Effect of anisomelic acid on the HPV16 E6 interactome in human normal oral keratinocytes

Normal human oral keratinocytes expressing HPV16 E6 were treated with anisomelic acid or left untreated, and E6 was immunoprecipitated to see how the drug alters the proteins bound to it. Anisomelic acid is a diterpenoid from plants of the genus Anisomeles that has been reported to lower E6 protein levels in HPV-positive cancer cells. A drug that depletes E6 would be expected to reduce the recovery of its binding partners.

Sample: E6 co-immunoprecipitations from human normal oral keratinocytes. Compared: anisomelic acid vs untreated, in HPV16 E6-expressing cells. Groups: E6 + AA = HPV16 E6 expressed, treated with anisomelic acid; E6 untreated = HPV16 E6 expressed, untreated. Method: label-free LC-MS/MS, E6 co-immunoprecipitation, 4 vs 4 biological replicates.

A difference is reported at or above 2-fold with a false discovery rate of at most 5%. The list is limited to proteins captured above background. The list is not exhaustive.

Of 1072 proteins compared, none was higher and 1 lower in “E6 + AA” than in “E6 untreated”.

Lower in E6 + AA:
gene name	description	fold change	same direction in
CIT	Citron Rho-interacting kinase	3.5×	4/4

Citron Rho-interacting kinase (CIT), a kinase that acts in cytokinesis, falls 3.5-fold in pull-downs from treated cells. Linker histones tend to be lower in the treated pull-downs, though not individually significant, and the amount of E6 bait recovered is itself reduced by the drug.